## VIT_14s0006g02240 2-hydroxyacyl-CoA lyase, Vitis vinifera

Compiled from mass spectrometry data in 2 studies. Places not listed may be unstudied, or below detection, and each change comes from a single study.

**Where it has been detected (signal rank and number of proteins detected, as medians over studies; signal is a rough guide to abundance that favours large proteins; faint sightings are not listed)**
- berry skin (Vitis vinifera with Vitis labrusca) [#140 of 820 (1 study)]
- berry skin [#170 of 1000 (1 study)]
- berry skin (Vitis vinifera with Vitis berlandieri with Vitis riparia) [#190 of 1000 (1 study)]
- berry mesocarp [#640 of 1400 (1 study)]

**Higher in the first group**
- veraison vs pre-veraison [berry mesocarp of Niagara Rosada grapevine]: 4.7-fold (n=3)
- post-veraison vs pre-veraison [berry mesocarp of Niagara Rosada grapevine]: 5.5-fold (n=3)